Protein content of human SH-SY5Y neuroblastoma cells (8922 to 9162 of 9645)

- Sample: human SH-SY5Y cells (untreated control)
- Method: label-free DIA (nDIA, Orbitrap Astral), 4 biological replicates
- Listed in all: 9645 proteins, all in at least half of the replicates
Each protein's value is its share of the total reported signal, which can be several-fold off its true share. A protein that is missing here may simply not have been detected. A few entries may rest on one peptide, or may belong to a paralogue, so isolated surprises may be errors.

Rank	Gene name	Protein name	Amount (ppm)
8922	CRY1	Cryptochrome-1	2.2
8923	ZNF829	Zinc finger protein 829	2.2
8924	ZSCAN26	Zinc finger and SCAN domain-containing protein 26	2.2
8925	KHK	Ketohexokinase	2.2
8926	CBX6	Chromobox protein homolog 6	2.2
8927	CFAP418	Cilia- and flagella-associated protein 418	2.2
8928	PET117	Protein PET117 homolog, mitochondrial	2.2
8929	CCDC85B	Coiled-coil domain-containing protein 85B	2.2
8930	SPATA2L	Spermatogenesis-associated protein 2-like protein	2.2
8931	CIB1	Calcium and integrin-binding protein 1	2.2
8932	PTPN14	Tyrosine-protein phosphatase non-receptor type 14	2.2
8933	ODC1	Ornithine decarboxylase	2.1
8934	NCAM2	Neural cell adhesion molecule 2	2.1
8935	ROBO2	Roundabout homolog 2	2.1
8936	PCDHGC4	Protocadherin gamma-C4	2.1
8937	ADCY5	Adenylate cyclase type 5	2.1
8938	MAP9	Microtubule-associated protein 9	2.1
8939	IPMK	Inositol polyphosphate multikinase	2.1
8940	STON2	Stonin-2	2.1
8941	EPOP	Elongin BC and Polycomb repressive complex 2-associated protein	2.1
8942	PAQR7	Membrane progestin receptor alpha	2.1
8943	ERN1	Serine/threonine-protein kinase/endoribonuclease IRE1	2.1
8944	FOXR2	Forkhead box protein R2	2.1
8945	FASTK	Fas-activated serine/threonine kinase	2.1
8946	BTBD3	BTB/POZ domain-containing protein 3	2.1
8947	SMO	Protein smoothened	2.1
8948	ARHGAP22	Rho GTPase-activating protein 22	2.1
8949	GUCY1A2	Guanylate cyclase soluble subunit alpha-2	2.1
8950	ZNF417	Zinc finger protein 417	2.1
8951	MARCHF7	E3 ubiquitin-protein ligase MARCHF7	2.1
8952	GTF3A	Transcription factor IIIA	2.1
8953	PRRT1	Proline-rich transmembrane protein 1	2.1
8954	TMEM161B	Transmembrane protein 161B	2.1
8955	ZNF32	Zinc finger protein 32	2.1
8956	ETAA1	Ewing's tumor-associated antigen 1	2.1
8957	STOX2	Storkhead-box protein 2	2.1
8958	ZSCAN29	Zinc finger and SCAN domain-containing protein 29	2.1
8959	TMEM260	Protein O-mannosyl-transferase TMEM260	2.1
8960	PHLPP2	PH domain leucine-rich repeat-containing protein phosphatase 2	2.1
8961	ZBTB44	Zinc finger and BTB domain-containing protein 44	2.1
8962	MYBL1	Myb-related protein A	2.1
8963	HBP1	HMG box-containing protein 1	2.1
8964	TMEM143	Transmembrane protein 143	2.1
8965	RNF115	E3 ubiquitin-protein ligase RNF115	2.1
8966	HOXD8	Homeobox protein Hox-D8	2.1
8967	GNPTAB	N-acetylglucosamine-1-phosphotransferase subunits alpha/beta	2.1
8968	HSF2	Heat shock factor protein 2	2.1
8969	TMCC2	Transmembrane and coiled-coil domains protein 2	2.1
8970	PALB2	Partner and localizer of BRCA2	2.1
8971	ZNF777	Zinc finger protein 777	2.1
8972	ZKSCAN3	Zinc finger protein with KRAB and SCAN domains 3	2.1
8973	ZNF483	Zinc finger protein 483	2.1
8974	DNAJC25	DnaJ homolog subfamily C member 25	2.1
8975	KMT2E	Inactive histone-lysine N-methyltransferase 2E	2.1
8976	SULF2	Extracellular sulfatase Sulf-2	2
8977	ZSWIM3	Zinc finger SWIM domain-containing protein 3	2
8978	B4GALT5	Beta-1,4-galactosyltransferase 5	2
8979	SHF	SH2 domain-containing adapter protein F	2
8980	LIN7B	Protein lin-7 homolog B	2
8981	RALGDS	Ral guanine nucleotide dissociation stimulator	2
8982	CDKN2D	Cyclin-dependent kinase 4 inhibitor D	2
8983	CERS5	Ceramide synthase 5	2
8984	TRMT44	Probable tRNA (uracil-O(2)-)-methyltransferase	2
8985	XKR7	XK-related protein 7	2
8986	MACROD2	ADP-ribose glycohydrolase MACROD2	2
8987	ZNF286A	Zinc finger protein 286A	2
8988	ZNF35	Zinc finger protein 35	2
8989	PAQR3	Progestin and adipoQ receptor family member 3	2
8990	KICS2	KICSTOR subunit 2	2
8991	PEMT	Phosphatidylethanolamine N-methyltransferase	2
8992	ZNF70	Zinc finger protein 70	2
8993	LYST	Lysosomal-trafficking regulator	2
8994	EYA1	Protein phosphatase EYA1	2
8995	RPGRIP1L	Protein fantom	2
8996	CREG1	Protein CREG1	2
8997	SLC25A39	Mitochondrial glutathione transporter SLC25A39	2
8998	POTEI	POTE ankyrin domain family member I	2
8999	PHLPP1	PH domain leucine-rich repeat-containing protein phosphatase 1	2
9000	MIIP	Migration and invasion-inhibitory protein	2
9001	ZNF275	Zinc finger protein 275	2
9002	ZNF557	Zinc finger protein 557	2
9003	WDR53	WD repeat-containing protein 53	2
9004	ZNF16	Zinc finger protein 16	2
9005	DNAH1	Dynein axonemal heavy chain 1	2
9006	TRAK1	Trafficking kinesin-binding protein 1	2
9007	FAT4	Protocadherin Fat 4	2
9008	KIF21B	Kinesin-like protein KIF21B	2
9009	TRDMT1	tRNA (cytosine(38)-C(5))-methyltransferase	2
9010	POLR1H	DNA-directed RNA polymerase I subunit RPA12	2
9011	ZBTB26	Zinc finger and BTB domain-containing protein 26	2
9012	ALPL	Alkaline phosphatase, tissue-nonspecific isozyme	2
9013	R3HDM4	R3H domain-containing protein 4	1.9
9014	PRIMA1	Proline-rich membrane anchor 1	1.9
9015	ZNF561	Zinc finger protein 561	1.9
9016	REX1BD	Required for excision 1-B domain-containing protein	1.9
9017	B3GNT5	Lactosylceramide 1,3-N-acetyl-beta-D-glucosaminyltransferase	1.9
9018	KLHL15	Kelch-like protein 15	1.9
9019	ZRSR2	U2 small nuclear ribonucleoprotein auxiliary factor 35 kDa subunit-related protein 2	1.9
9020	PTPRU	Receptor-type tyrosine-protein phosphatase U	1.9
9021	TMEM161A	Transmembrane protein 161A	1.9
9022	TCEAL2	Transcription elongation factor A protein-like 2	1.9
9023	KIZ	Centrosomal protein kizuna	1.9
9024	CAPN6	Calpain-6	1.9
9025	KLHDC8B	Kelch domain-containing protein 8B	1.9
9026	MYNN	Myoneurin	1.9
9027	ARHGEF37	Rho guanine nucleotide exchange factor 37	1.9
9028	ZNF749	Zinc finger protein 749	1.9
9029	FBXL7	F-box/LRR-repeat protein 7	1.9
9030	RNF34	E3 ubiquitin-protein ligase RNF34	1.9
9031	AKAP5	A-kinase anchor protein 5	1.9
9032	TTLL1	Polyglutamylase complex subunit TTLL1	1.9
9033	E2F8	Transcription factor E2F8	1.9
9034	PTPRN2	Receptor-type tyrosine-protein phosphatase N2	1.9
9035	ZNF354C	Zinc finger protein 354C	1.9
9036	TDRP	Testis development-related protein	1.9
9037	TRIM44	Tripartite motif-containing protein 44	1.9
9038	STK36	Serine/threonine-protein kinase 36	1.9
9039	KDM7A	Lysine-specific demethylase 7A	1.9
9040	CHRNA5	Neuronal acetylcholine receptor subunit alpha-5	1.9
9041	LMF1	Lipase maturation factor 1	1.9
9042	BEGAIN	Brain-enriched guanylate kinase-associated protein	1.9
9043	RNF13	E3 ubiquitin-protein ligase RNF13	1.9
9044	PAQR4	Progestin and adipoQ receptor family member 4	1.9
9045	DET1	DET1 homolog	1.9
9046	DDX12P	Putative ATP-dependent DNA helicase DDX12	1.9
9047	CLEC11A	C-type lectin domain family 11 member A	1.9
9048	IL6ST	Interleukin-6 receptor subunit beta	1.9
9049	NDFIP2	NEDD4 family-interacting protein 2	1.9
9050	TYSND1	Peroxisomal leader peptide-processing protease	1.9
9051	C2orf72	Uncharacterized protein C2orf72	1.9
9052	TMEM108	Transmembrane protein 108	1.9
9053	FMN1	Formin-1	1.9
9054	POLH	DNA polymerase eta	1.8
9055	PNMA8C	Paraneoplastic antigen-like protein 8C	1.8
9056	IGFBPL1	Insulin-like growth factor-binding protein-like 1	1.8
9057	GMFG	Glia maturation factor gamma	1.8
9058	BTN2A2	Butyrophilin subfamily 2 member A2	1.8
9059	ZBTB34	Zinc finger and BTB domain-containing protein 34	1.8
9060	DEDD	Death effector domain-containing protein	1.8
9061	ZNF654	Zinc finger protein 654	1.8
9062	YDJC	Carbohydrate deacetylase	1.8
9063	ADGRV1	Adhesion G-protein coupled receptor V1	1.8
9064	MAGEA12	Melanoma-associated antigen 12	1.8
9065	ZNF660	Zinc finger protein 660	1.8
9066	ZNF460	Zinc finger protein 460	1.8
9067	ZNF814	Zinc finger protein 814	1.8
9068	PLCD3	1-phosphatidylinositol 4,5-bisphosphate phosphodiesterase delta-3	1.8
9069	INVS	Inversin	1.8
9070	NLGN4Y	Neuroligin-4, Y-linked	1.8
9071	ZSCAN5A	Zinc finger and SCAN domain-containing protein 5A	1.8
9072	TNC	Tenascin	1.8
9073	ZNF606	Zinc finger protein 606	1.8
9074	USP35	Ubiquitin carboxyl-terminal hydrolase 35	1.8
9075	PLA2G6	85/88 kDa calcium-independent phospholipase A2	1.8
9076	ELK1	ETS domain-containing protein Elk-1	1.8
9077	HROB	Homologous recombination OB-fold protein	1.8
9078	RIMS2	Regulating synaptic membrane exocytosis protein 2	1.8
9079	ZNF689	Zinc finger protein 689	1.8
9080	SOX5	Transcription factor SOX-5	1.8
9081	TMEM59	Transmembrane protein 59	1.8
9082	DISC1	Disrupted in schizophrenia 1 protein	1.8
9083	JPH4	Junctophilin-4	1.8
9084	FBXL3	F-box/LRR-repeat protein 3	1.8
9085	NRBP2	Nuclear receptor-binding protein 2	1.8
9086	PGBD1	PiggyBac transposable element-derived protein 1	1.8
9087	PPP1R15B	Protein phosphatase 1 regulatory subunit 15B	1.8
9088	SYT5	Synaptotagmin-5	1.8
9089	ZNF398	Zinc finger protein 398	1.8
9090	ZNF573	Zinc finger protein 573	1.8
9091	MAGEA6	Melanoma-associated antigen 6	1.8
9092	ZNF419	Zinc finger protein 419	1.8
9093	RHOF	Rho-related GTP-binding protein RhoF	1.8
9094	ZMAT4	Zinc finger matrin-type protein 4	1.7
9095	CEP164	Centrosomal protein of 164 kDa	1.7
9096	FAM117A	Protein FAM117A	1.7
9097	ATP2B2	Plasma membrane calcium-transporting ATPase 2	1.7
9098	HS6ST2	Heparan-sulfate 6-O-sulfotransferase 2	1.7
9099	ATXN7L1	Ataxin-7-like protein 1	1.7
9100	ZNF14	Zinc finger protein 14	1.7
9101	LSM11	U7 snRNA-associated Sm-like protein LSm11	1.7
9102	SGCE	Epsilon-sarcoglycan	1.7
9103	KLHL18	Kelch-like protein 18	1.7
9104	FAM174B	Membrane protein FAM174B	1.7
9105	RTL6	Retrotransposon Gag-like protein 6	1.7
9106	HIPK1	Homeodomain-interacting protein kinase 1	1.7
9107	EVC2	Limbin	1.7
9108	B3GNTL1	Queuosine-tRNA galactosyltransferase	1.7
9109	ZNF624	Zinc finger protein 624	1.7
9110	CEP72	Centrosomal protein of 72 kDa	1.7
9111	IFT70B	Intraflagellar transport protein 70B	1.7
9112	SFMBT2	Scm-like with four MBT domains protein 2	1.7
9113	COL3A1	Collagen alpha-1(III) chain	1.7
9114	KCTD7	BTB/POZ domain-containing protein KCTD7	1.7
9115	TLCD1	TLC domain-containing protein 1	1.7
9116	ADAM23	Disintegrin and metalloproteinase domain-containing protein 23	1.7
9117	ASB8	Ankyrin repeat and SOCS box protein 8	1.7
9118	RASSF3	Ras association domain-containing protein 3	1.7
9119	ARNT2	Aryl hydrocarbon receptor nuclear translocator 2	1.7
9120	GRID1	Glutamate receptor ionotropic, delta-1	1.7
9121	SLC37A3	Sugar phosphate exchanger 3	1.7
9122	RORB	Nuclear receptor ROR-beta	1.7
9123	ZNF282	Zinc finger protein 282	1.7
9124	FRS3	Fibroblast growth factor receptor substrate 3	1.7
9125	UBL3	Ubiquitin-like protein 3	1.7
9126	ZNF235	Zinc finger protein 235	1.7
9127	ZNG1B	Zinc-regulated GTPase metalloprotein activator 1B	1.7
9128	H2BC5	Histone H2B type 1-D	1.7
9129	ZNF616	Zinc finger protein 616	1.7
9130	DCD	Dermcidin	1.7
9131	IGFBP5	Insulin-like growth factor-binding protein 5	1.7
9132	ZNF276	Zinc finger protein 276	1.7
9133	CACNB2	Voltage-dependent L-type calcium channel subunit beta-2	1.7
9134	METTL22	Methyltransferase-like protein 22	1.7
9135	THBS4	Thrombospondin-4	1.7
9136	LRRN3	Leucine-rich repeat neuronal protein 3	1.6
9137	GLMP	Glycosylated lysosomal membrane protein	1.6
9138	SLC23A2	Solute carrier family 23 member 2	1.6
9139	RARA	Retinoic acid receptor alpha	1.6
9140	ZFX	Zinc finger X-chromosomal protein	1.6
9141	ATP6V1E2	V-type proton ATPase subunit E 2	1.6
9142	TPPP	Tubulin polymerization-promoting protein	1.6
9143	CTSV	Cathepsin L2	1.6
9144	C5orf34	Uncharacterized protein C5orf34	1.6
9145	C12orf60	Uncharacterized protein C12orf60	1.6
9146	CHRNB4	Neuronal acetylcholine receptor subunit beta-4	1.6
9147	BAHCC1	BAH and coiled-coil domain-containing protein 1	1.6
9148	ZNF85	Zinc finger protein 85	1.6
9149	ZSCAN31	Zinc finger and SCAN domain-containing protein 31	1.6
9150	SLC18A3	Vesicular acetylcholine transporter	1.6
9151	ZNF45	Zinc finger protein 45	1.6
9152	GLI4	Zinc finger protein GLI4	1.6
9153	PCDHGA7	Protocadherin gamma-A7	1.6
9154	NEB	Nebulin	1.6
9155	FRAT2	GSK-3-binding protein FRAT2	1.6
9156	PARD3B	Partitioning defective 3 homolog B	1.6
9157	INAVA	Innate immunity activator protein	1.6
9158	MTHFD2L	Bifunctional methylenetetrahydrofolate dehydrogenase/cyclohydrolase 2, mitochondrial	1.6
9159	ARHGAP33	Rho GTPase-activating protein 33	1.6
9160	TMEM51	Transmembrane protein 51	1.6
9161	ITPKA	Inositol-trisphosphate 3-kinase A	1.6
9162	SLC7A3	Cationic amino acid transporter 3	1.6